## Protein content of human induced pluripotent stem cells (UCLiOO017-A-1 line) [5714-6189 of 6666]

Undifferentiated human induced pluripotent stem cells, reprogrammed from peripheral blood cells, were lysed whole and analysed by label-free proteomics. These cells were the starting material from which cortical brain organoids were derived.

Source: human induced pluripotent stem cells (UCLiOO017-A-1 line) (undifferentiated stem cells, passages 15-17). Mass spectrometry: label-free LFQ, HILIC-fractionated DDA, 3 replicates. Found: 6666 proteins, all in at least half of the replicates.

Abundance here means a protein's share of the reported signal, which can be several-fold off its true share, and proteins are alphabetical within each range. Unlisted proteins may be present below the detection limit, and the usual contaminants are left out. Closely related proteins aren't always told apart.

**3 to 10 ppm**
gene	protein name
ABCB6	ATP-binding cassette sub-family B member 6
ABCB8	Mitochondrial potassium channel ATP-binding subunit
ABCC4	ATP-binding cassette sub-family C member 4
ACAD11	Acyl-CoA dehydrogenase family member 11
ADGRL1	Adhesion G protein-coupled receptor L1
ADM	Pro-adrenomedullin
AFF1	AF4/FMR2 family member 1
AGGF1	Angiogenic factor with G patch and FHA domains 1
AJUBA	LIM domain-containing protein ajuba
ALKBH2	DNA oxidative demethylase ALKBH2
ALKBH3	Alpha-ketoglutarate-dependent dioxygenase alkB homolog 3
ALPK3	Alpha-protein kinase 3
AMZ2	Archaemetzincin-2
ANK1	Ankyrin-1
ANKRD27	Ankyrin repeat domain-containing protein 27
AP4E1	AP-4 complex subunit epsilon-1
ARHGAP26	Rho GTPase-activating protein 26
ARHGEF10L	Rho guanine nucleotide exchange factor 10-like protein
ARHGEF26	Rho guanine nucleotide exchange factor 26
ARHGEF39	Rho guanine nucleotide exchange factor 39
ARHGEF9	Rho guanine nucleotide exchange factor 9
ARL5B	ADP-ribosylation factor-like protein 5B
ASDURF	ASNSD1 upstream open reading frame protein
ATCAY	Caytaxin
ATF7	Cyclic AMP-dependent transcription factor ATF-7
ATG13	Autophagy-related protein 13
ATP2A3	Sarcoplasmic/endoplasmic reticulum calcium ATPase 3
ATP5F1EP2/ATP5F1E	ATP synthase subunit epsilon-like protein, mitochondrial
ATRAID	All-trans retinoic acid-induced differentiation factor
ATXN7L3	Ataxin-7-like protein 3
B4GALT1	Beta-1,4-galactosyltransferase 1
B4GAT1	Beta-1,4-glucuronyltransferase 1
BAD	Bcl2-associated agonist of cell death
BAG1	BAG family molecular chaperone regulator 1
BAK1	Bcl-2 homologous antagonist/killer
BBC3	Bcl-2-binding component 3, isoforms 1/2
BCL2L12	Bcl-2-like protein 12
BCLAF3	BCLAF1 and THRAP3 family member 3
BDH1	D-beta-hydroxybutyrate dehydrogenase, mitochondrial
BIN3	Bridging integrator 3
BMPR1A	Bone morphogenetic protein receptor type-1A
BNIP3L	BCL2/adenovirus E1B 19 kDa protein-interacting protein 3-like
BRIP1	Fanconi anemia group J protein
BRMS1L	Breast cancer metastasis-suppressor 1-like protein
BRPF1	Peregrin
BRPF3	Bromodomain and PHD finger-containing protein 3
BTBD17	BTB/POZ domain-containing protein 17
BTBD2	BTB/POZ domain-containing protein 2
C14orf119	Uncharacterized protein C14orf119
C1orf174	UPF0688 protein C1orf174
C1orf21	Uncharacterized protein C1orf21
C2CD2	C2 domain-containing protein 2
CACUL1	CDK2-associated and cullin domain-containing protein 1
CADPS2	Calcium-dependent secretion activator 2
CALCOCO2	Calcium-binding and coiled-coil domain-containing protein 2
CAMKMT	Calmodulin-lysine N-methyltransferase
CASP2	Caspase-2
CBFA2T2	Protein CBFA2T2
CBLB	E3 ubiquitin-protein ligase CBL-B
CCDC14	Coiled-coil domain-containing protein 14
CCDC8	Coiled-coil domain-containing protein 8
CCDC91	Coiled-coil domain-containing protein 91
CCHCR1	Coiled-coil alpha-helical rod protein 1
CCN2	CCN family member 2
CDC42BPG	Serine/threonine-protein kinase MRCK gamma
CDK17	Cyclin-dependent kinase 17
CDK5	Cyclin-dependent kinase 5
CDR2L	Cerebellar degeneration-related protein 2-like
CENPS	Centromere protein S
CEP44	Centrosomal protein of 44 kDa
CEP78	Centrosomal protein of 78 kDa
CERS4	Ceramide synthase 4
CHFR	E3 ubiquitin-protein ligase CHFR
CHST14	Carbohydrate sulfotransferase 14
CHUK	Inhibitor of nuclear factor kappa-B kinase subunit alpha
CIBAR1	CBY1-interacting BAR domain-containing protein 1
CIC	Protein capicua homolog
CILP2	Cartilage intermediate layer protein 2
CITED2	Cbp/p300-interacting transactivator 2
CKAP2L	Cytoskeleton-associated protein 2-like
CLCN3	H(+)/Cl(-) exchange transporter 3
CLDN10	Claudin-10
CNNM2	Metal transporter CNNM2
COMMD10	COMM domain-containing protein 10
CRADD	Death domain-containing protein CRADD
CRTC2	CREB-regulated transcription coactivator 2
CRYGD	Gamma-crystallin D
CSNK1G2	Casein kinase I isoform gamma-2
CTIF	CBP80/20-dependent translation initiation factor
CWC25	Pre-mRNA-splicing factor CWC25 homolog
CXorf38	Uncharacterized protein CXorf38
D2HGDH	D-2-hydroxyglutarate dehydrogenase, mitochondrial
DCAF4	DDB1- and CUL4-associated factor 4
DECR2	Peroxisomal 2,4-dienoyl-CoA reductase [(3E)-enoyl-CoA-producing]
DENND11	DENN domain-containing protein 11
DENND6A	Protein DENND6A
DHRS1	Dehydrogenase/reductase SDR family member 1
DHX34	Probable ATP-dependent RNA helicase DHX34
DHX40	Probable ATP-dependent RNA helicase DHX40
DMAC2	Distal membrane-arm assembly complex protein 2
DNAJC25	DnaJ homolog subfamily C member 25
DOP1B	Protein DOP1B
DPY19L3	Protein C-mannosyl-transferase DPY19L3
DYM	Dymeclin
DYNC2I2	Cytoplasmic dynein 2 intermediate chain 2
DYNC2LI1	Cytoplasmic dynein 2 light intermediate chain 1
E2F4	Transcription factor E2F4
E2F6	Transcription factor E2F6
EDEM3	ER degradation-enhancing alpha-mannosidase-like protein 3
EFR3A	Protein EFR3 homolog A
EGLN1	Egl nine homolog 1
EIF4EBP1	Eukaryotic translation initiation factor 4E-binding protein 1
ELF1	ETS-related transcription factor Elf-1
ENPP4	Bis(5'-adenosyl)-triphosphatase ENPP4
EOGT	EGF domain-specific O-linked N-acetylglucosamine transferase
ERCC1	DNA excision repair protein ERCC-1
ERCC4	DNA repair endonuclease XPF
ERLEC1	Endoplasmic reticulum lectin 1
ESRP2	Epithelial splicing regulatory protein 2
ETFDH	Electron transfer flavoprotein-ubiquinone oxidoreductase, mitochondrial
ETHE1	Persulfide dioxygenase ETHE1, mitochondrial
EXO1	Exonuclease 1
FADS3	Fatty acid desaturase 3
FAIM	Fas apoptotic inhibitory molecule 1
FAM177A1	Protein FAM177A1
FAM193B	Protein FAM193B
FAM221A	Protein FAM221A
FAM76B	Protein FAM76B
FAN1	Fanconi-associated nuclease 1
FBN2	Fibrillin-2
FBRSL1	Fibrosin-1-like protein
FBXO28	F-box only protein 28
FBXO3	F-box only protein 3
FBXO46	F-box only protein 46
FCF1	rRNA-processing protein FCF1 homolog
FGD5	FYVE, RhoGEF and PH domain-containing protein 5
FGFBP3	Fibroblast growth factor-binding protein 3
FHIP1B	FHF complex subunit HOOK-interacting protein 1B
FKBP9	Peptidyl-prolyl cis-trans isomerase FKBP9
FN3K	Fructosamine-3-kinase
FOXJ3	Forkhead box protein J3
FRA10AC1	Protein FRA10AC1
FRMD4A	FERM domain-containing protein 4A
FSAF1	40S small subunit processome assembly factor 1
FUCA2	Plasma alpha-L-fucosidase
GAB1	GRB2-associated-binding protein 1
GABRA3	Gamma-aminobutyric acid receptor subunit alpha-3
GARRE1	Granule associated Rac and RHOG effector protein 1
GATD1	Glutamine amidotransferase-like class 1 domain-containing protein 1
GATM	Glycine amidinotransferase, mitochondrial
GGPS1	Geranylgeranyl pyrophosphate synthase
GNA12	Guanine nucleotide-binding protein subunit alpha-12
GNB1L	Guanine nucleotide-binding protein subunit beta-like protein 1
GOLGA1	Golgin subfamily A member 1
GPATCH2	G patch domain-containing protein 2
GPC3	Glypican-3
GPR89A/GPR89B	Golgi pH regulator A
GRK6	G protein-coupled receptor kinase 6
GRPEL2	GrpE protein homolog 2, mitochondrial
GSKIP	GSK3B-interacting protein
GSTM1	Glutathione S-transferase Mu 1
GTF2H1	General transcription factor IIH subunit 1
GTF2H4	General transcription factor IIH subunit 4
GTPBP3	5-taurinomethyluridine-[tRNA] synthase subunit GTPB3, mitochondrial
GYG2	Glycogenin-2
GZF1	GDNF-inducible zinc finger protein 1
H7C417	CRAL-TRIO domain-containing protein
HAUS2	HAUS augmin-like complex subunit 2
HDAC5	Histone deacetylase 5
HEATR5A	HEAT repeat-containing protein 5A
HELB	DNA helicase B
HIC2	Hypermethylated in cancer 2 protein
HLA-DRB1	HLA class II histocompatibility antigen, DRB1 beta chain
HLCS	Biotin--protein ligase
HMBOX1	Homeobox-containing protein 1
HOMER3	Homer protein homolog 3
HRC	Sarcoplasmic reticulum histidine-rich calcium-binding protein
HSCB	Iron-sulfur cluster co-chaperone protein HscB
HSD17B8	(3R)-3-hydroxyacyl-CoA dehydrogenase
HSP90AA4P	Putative heat shock protein HSP 90-alpha A4
HSPBAP1	HSPB1-associated protein 1
HTRA1	Serine protease HTRA1
HUS1	Checkpoint protein HUS1
IAH1	Isoamyl acetate-hydrolyzing esterase 1 homolog
ICE1	Little elongation complex subunit 1
IFT22	Intraflagellar transport protein 22 homolog
INHBE	Inhibin beta E chain
ITGA3	Integrin alpha-3
JAK1	Tyrosine-protein kinase JAK1
KAT6A	Histone acetyltransferase KAT6A
KBTBD7	Kelch repeat and BTB domain-containing protein 7
KCTD2	BTB/POZ domain-containing protein KCTD2
KDM5A	Lysine-specific demethylase 5A
KDM8	Bifunctional peptidase and arginyl-hydroxylase JMJD5
KDR	Vascular endothelial growth factor receptor 2
KIF17	Kinesin-like protein KIF17
KIFAP3	Kinesin-associated protein 3
KIT	Mast/stem cell growth factor receptor Kit
KLC3	Kinesin light chain 3
KLHL25	Kelch-like protein 25
KLHL4	Kelch-like protein 4
L3MBTL2	Lethal(3)malignant brain tumor-like protein 2
LAGE3	EKC/KEOPS complex subunit LAGE3
LAMP2	Lysosome-associated membrane glycoprotein 2
LATS1	Serine/threonine-protein kinase LATS1
LIAS	Lipoyl synthase, mitochondrial
LIMD2	LIM domain-containing protein 2
LIN9	Protein lin-9 homolog
LOC122526780	Uncharacterized protein
LPCAT3	Lysophospholipid acyltransferase 5
LPIN2	Phosphatidate phosphatase LPIN2
LRIG2	Leucine-rich repeats and immunoglobulin-like domains protein 2
LRRC1	Leucine-rich repeat-containing protein 1
MAF1	Repressor of RNA polymerase III transcription MAF1 homolog
MAGI2	Membrane-associated guanylate kinase, WW and PDZ domain-containing protein 2
MANEA	Glycoprotein endo-alpha-1,2-mannosidase
MAP3K2	Mitogen-activated protein kinase kinase kinase 2
MAP4K2	Mitogen-activated protein kinase kinase kinase kinase 2
MAP9	Microtubule-associated protein 9
MAPK10	Mitogen-activated protein kinase 10
MAPK9	Mitogen-activated protein kinase 9
MAPKAP1	Target of rapamycin complex 2 subunit MAPKAP1
MAPKAPK5	MAP kinase-activated protein kinase 5
MARCHF5	E3 ubiquitin-protein ligase MARCHF5
MARCHF7	E3 ubiquitin-protein ligase MARCHF7
MAT1A	S-adenosylmethionine synthase isoform type-1
MBD1	Methyl-CpG-binding domain protein 1
MBTD1	MBT domain-containing protein 1
MCC	Colorectal mutant cancer protein
MED31	Mediator of RNA polymerase II transcription subunit 31
MED7	Mediator of RNA polymerase II transcription subunit 7
MED8	Mediator of RNA polymerase II transcription subunit 8
MEF2D	Myocyte-specific enhancer factor 2D
METTL18	Histidine protein methyltransferase 1 homolog
METTL25	Probable methyltransferase-like protein 25
MIEF1	Mitochondrial dynamics protein MIEF1
MITD1	MIT domain-containing protein 1
MKRN2	E3 ubiquitin-protein ligase makorin-2
MMP25	Matrix metalloproteinase-25
MND1	Meiotic nuclear division protein 1 homolog
MNT	Max-binding protein MNT
MOB2	MOB kinase activator 2
MRM1	rRNA methyltransferase 1, mitochondrial
MRM2	rRNA methyltransferase 2, mitochondrial
MRPL33	Large ribosomal subunit protein bL33m
MRPS16	Small ribosomal subunit protein bS16m
MSRA	Mitochondrial peptide methionine sulfoxide reductase
MTFR1	Mitochondrial fission regulator 1
MTMR7	Phosphatidylinositol-3-phosphate phosphatase MTMR7
MTNAP1	Mitochondrial nucleoid-associated protein 1
MTX3	Metaxin-3
MUTYH	Adenine DNA glycosylase
N4BP2L2	NEDD4-binding protein 2-like 2
NAB1	NGFI-A-binding protein 1
NAB2	NGFI-A-binding protein 2
NCCRP1	F-box only protein 50
NCEH1	Neutral cholesterol ester hydrolase 1
NDUFB2	NADH dehydrogenase [ubiquinone] 1 beta subcomplex subunit 2, mitochondrial
NEBL	Nebulette
NEK1	Serine/threonine-protein kinase Nek1
NEU3	Sialidase-3
NFATC3	Nuclear factor of activated T-cells, cytoplasmic 3
NGFR	Tumor necrosis factor receptor superfamily member 16
NGRN	Neugrin
NID2	Nidogen-2
NIPSNAP2	Protein NipSnap homolog 2
NPIPA1/NPIPA9/NPIPA5/…	Nuclear pore complex-interacting protein family member A1
NR2C1	Nuclear receptor subfamily 2 group C member 1
NSMCE2	E3 SUMO-protein ligase NSE2
NTAN1	Protein N-terminal asparagine amidohydrolase
ODR4	Protein odr-4 homolog
OGFOD3	2-oxoglutarate and iron-dependent oxygenase domain-containing protein 3
OPTN	Optineurin
PAM	Peptidyl-glycine alpha-amidating monooxygenase
PAN2	PAN2-PAN3 deadenylation complex catalytic subunit PAN2
PARS2	Probable proline--tRNA ligase, mitochondrial
PATJ	InaD-like protein
PCBD2	Pterin-4-alpha-carbinolamine dehydratase 2
PCDHB2	Protocadherin beta-2
PCTP	Phosphatidylcholine transfer protein
PDCD2	Programmed cell death protein 2
PDPN	Podoplanin
PDZRN3	E3 ubiquitin-protein ligase PDZRN3
PEX13	Peroxisomal membrane protein PEX13
PEX16	Peroxisomal membrane protein PEX16
PFKFB3	6-phosphofructo-2-kinase/fructose-2,6-bisphosphatase 3
PGAM2	Phosphoglycerate mutase 2
PHETA2	Sesquipedalian-2
PIAS3	E3 SUMO-protein ligase PIAS3
PIBF1	Progesterone-induced-blocking factor 1
PIF1	ATP-dependent DNA helicase PIF1
PIM2	Serine/threonine-protein kinase pim-2
PJA1	E3 ubiquitin-protein ligase Praja-1
PKN3	Serine/threonine-protein kinase N3
PLEKHF1	Pleckstrin homology domain-containing family F member 1
PLPP2	Phospholipid phosphatase 2
PNMA1	Paraneoplastic antigen Ma1
POGK	Pogo transposable element with KRAB domain
PPM1E	Protein phosphatase 1E
PPP1R13B	Apoptosis-stimulating of p53 protein 1
PPP1R9B	Neurabin-2
PPP6R2	Serine/threonine-protein phosphatase 6 regulatory subunit 2
PREX1	Phosphatidylinositol 3,4,5-trisphosphate-dependent Rac exchanger 1 protein
PRKAA2	5'-AMP-activated protein kinase catalytic subunit alpha-2
PRKAR1B	cAMP-dependent protein kinase type I-beta regulatory subunit
PRKCA	Protein kinase C alpha type
PRKCQ	Protein kinase C theta type
PRKCZ	Protein kinase C zeta type
PRKD3	Serine/threonine-protein kinase D3
PTPRJ	Receptor-type tyrosine-protein phosphatase eta
PTTG1	Securin
PVR	Poliovirus receptor
PWWP3A	PWWP domain-containing DNA repair factor 3A
PYGO2	Pygopus homolog 2
QNG1	Queuosine 5'-phosphate N-glycosylase/hydrolase
RAB15	Ras-related protein Rab-15
RAD1	Cell cycle checkpoint protein RAD1
RAD17	Cell cycle checkpoint protein RAD17
RAPGEF2	Rap guanine nucleotide exchange factor 2
RAPH1	Ras-associated and pleckstrin homology domains-containing protein 1
RASSF8	Ras association domain-containing protein 8
RB1	Retinoblastoma-associated protein
RBCK1	RanBP-type and C3HC4-type zinc finger-containing protein 1
RBFA	Putative ribosome-binding factor A, mitochondrial
RBM41	RNA-binding protein 41
RCCD1	RCC1 domain-containing protein 1
RCOR3	REST corepressor 3
REEP4	Receptor expression-enhancing protein 4
REL	Proto-oncogene c-Rel
RENBP	N-acylglucosamine 2-epimerase
REPS2	RalBP1-associated Eps domain-containing protein 2
REST	RE1-silencing transcription factor
RETSAT	All-trans-retinol 13,14-reductase
RFXAP	Regulatory factor X-associated protein
RHBDD3	Rhomboid domain-containing protein 3
RIC8B	Chaperone Ric-8B
RIGI	Antiviral innate immune response receptor RIG-I
RINT1	RAD50-interacting protein 1
RLIG1	RNA ligase 1
ROGDI	Protein rogdi homolog
RPP25	Ribonuclease P protein subunit p25
RPS21	Small ribosomal subunit protein eS21
RPS6KB2	Ribosomal protein S6 kinase beta-2
RPUSD4	Pseudouridylate synthase RPUSD4, mitochondrial
RRAGA	Ras-related GTP-binding protein A
RTTN	Rotatin
S100PBP	S100P-binding protein
SARM1	NAD(+) hydrolase SARM1
SDC1	Syndecan-1
SDC2	Syndecan-2
SDHAF4	Succinate dehydrogenase assembly factor 4, mitochondrial
SELENOT	Thioredoxin reductase-like selenoprotein T
SEMA3A	Semaphorin-3A
SEMA3F	Semaphorin-3F
SEMA4D	Semaphorin-4D
SEMA7A	Semaphorin-7A
SERPING1	Plasma protease C1 inhibitor
SESN3	Sestrin-3
SFT2D3	Vesicle transport protein SFT2C
SFXN2	Sideroflexin-2
SFXN5	Sideroflexin-5
SGCE	Epsilon-sarcoglycan
SH3BP5L	SH3 domain-binding protein 5-like
SHARPIN	Sharpin
SIGIRR	Single Ig IL-1-related receptor
SIKE1	Suppressor of IKBKE 1
SIRT6	NAD-dependent protein deacylase sirtuin-6
SLC16A10	Monocarboxylate transporter 10
SLC25A15	Mitochondrial ornithine transporter 1
SLC25A17	Peroxisomal membrane protein PMP34
SLC25A25	Mitochondrial adenyl nucleotide antiporter SLC25A25
SLC27A2	Long-chain fatty acid transport protein 2
SMG5	Nonsense-mediated mRNA decay factor SMG5
SNAP47	Synaptosomal-associated protein 47
SNAPIN	SNARE-associated protein Snapin
SOD3	Extracellular superoxide dismutase [Cu-Zn]
SOX15	Transcription factor SOX-15
SOX4	Transcription factor SOX-4
SOX5	Transcription factor SOX-5
SREBF2	Sterol regulatory element-binding protein 2
SRF	Serum response factor
SSH2	Protein phosphatase Slingshot homolog 2
STARD10	START domain-containing protein 10
STARD3NL	STARD3 N-terminal-like protein
STEEP1	STING ER exit protein
STIM2	Stromal interaction molecule 2
STRADA	STE20-related kinase adapter protein alpha
STX17	Syntaxin-17
SULT1A4/SULT1A3/SULT1A1	Sulfotransferase 1A4
SYNGR1	Synaptogyrin-1
TACC1	Transforming acidic coiled-coil-containing protein 1
TAF11	Transcription initiation factor TFIID subunit 11
TAF5L	TAF5-like RNA polymerase II p300/CBP-associated factor-associated factor 65 kDa subunit 5L
TAOK3	Serine/threonine-protein kinase TAO3
TARS3	Threonine--tRNA ligase 2, cytoplasmic
TCEAL2	Transcription elongation factor A protein-like 2
TCEAL3	Transcription elongation factor A protein-like 3
TECPR2	Tectonin beta-propeller repeat-containing protein 2
TEPSIN	AP-4 complex accessory subunit Tepsin
THBS2	Thrombospondin-2
THBS4	Thrombospondin-4
THTPA	Thiamine-triphosphatase
TMEFF1	Tomoregulin-1
TMEM161A	Transmembrane protein 161A
TMEM9	Proton-transporting V-type ATPase complex assembly regulator TMEM9
TOPORS	E3 ubiquitin-protein ligase Topors
TPBG	Trophoblast glycoprotein
TRDMT1	tRNA (cytosine(38)-C(5))-methyltransferase
TRMT13	tRNA:m(4)X modification enzyme TRM13 homolog
TRNAU1AP	tRNA selenocysteine 1-associated protein 1
TRUB2	Pseudouridylate synthase TRUB2, mitochondrial
TSC22D4	TSC22 domain family protein 4
TSR3	18S rRNA aminocarboxypropyltransferase
TTC13	Tetratricopeptide repeat protein 13
TTC33	Tetratricopeptide repeat protein 33
TTL	Tubulin--tyrosine ligase
TUB	Tubby protein homolog
TUSC3	Dolichyl-diphosphooligosaccharide--protein glycosyltransferase subunit TUSC3
UBAP1	Ubiquitin-associated protein 1
UBASH3B	Ubiquitin-associated and SH3 domain-containing protein B
UBN1	Ubinuclein-1
UBOX5	RING finger protein 37
UPF3A	Regulator of nonsense transcripts 3A
UQCC6	Ubiquinol-cytochrome c reductase complex assembly factor 6
USF2	Upstream stimulatory factor 2
USP3	Ubiquitin carboxyl-terminal hydrolase 3
USP33	Ubiquitin carboxyl-terminal hydrolase 33
UTP14C	U3 small nucleolar RNA-associated protein 14 homolog C
VAMP4	Vesicle-associated membrane protein 4
VANGL1	Vang-like protein 1
VEZF1	Vascular endothelial zinc finger 1
VMA12	Vacuolar ATPase assembly protein VMA12
VPS37C	Vacuolar protein sorting-associated protein 37C
WASF3	Actin-binding protein WASF3
WDR35	WD repeat-containing protein 35
WDR53	WD repeat-containing protein 53
WDR81	WD repeat-containing protein 81
WDR91	WD repeat-containing protein 91
WWC3	Protein WWC3
WWP1	NEDD4-like E3 ubiquitin-protein ligase WWP1
YBEY	Endoribonuclease YbeY
YIPF3	Protein YIPF3
YPEL5	Protein yippee-like 5
ZBTB11	Zinc finger and BTB domain-containing protein 11
ZBTB33	Transcriptional regulator Kaiso
ZBTB40	Zinc finger and BTB domain-containing protein 40
ZBTB8OS	Protein archease
ZC3H3	Zinc finger CCCH domain-containing protein 3
ZC4H2	Zinc finger C4H2 domain-containing protein
ZDHHC17	Palmitoyltransferase ZDHHC17
ZFHX2	Zinc finger homeobox protein 2
ZFP36L1	mRNA decay activator protein ZFP36L1
ZFP62	Zinc finger protein 62 homolog
ZFP91	E3 ubiquitin-protein ligase ZFP91
ZFYVE26	Zinc finger FYVE domain-containing protein 26
ZFYVE9	Zinc finger FYVE domain-containing protein 9
ZNF107	Zinc finger protein 107
ZNF131	Zinc finger protein 131
ZNF280C	Zinc finger protein 280C
ZNF316	Zinc finger protein 316
ZNF358	Zinc finger protein 358
ZNF430	Zinc finger protein 430
ZNF525	Zinc finger protein 525
ZNF579	Zinc finger protein 579
ZNF616	Zinc finger protein 616
ZNF646	Zinc finger protein 646
ZNF689	Zinc finger protein 689
ZNF706	Zinc finger protein 706
ZNF729	Zinc finger protein 729
ZNF761	Zinc finger protein 761
ZNF768	Zinc finger protein 768
ZNFX1	NFX1-type zinc finger-containing protein 1
ZNHIT1	Zinc finger HIT domain-containing protein 1
ZSCAN2	Zinc finger and SCAN domain-containing protein 2
ZSCAN21	Zinc finger and SCAN domain-containing protein 21
ZZZ3	ZZ-type zinc finger-containing protein 3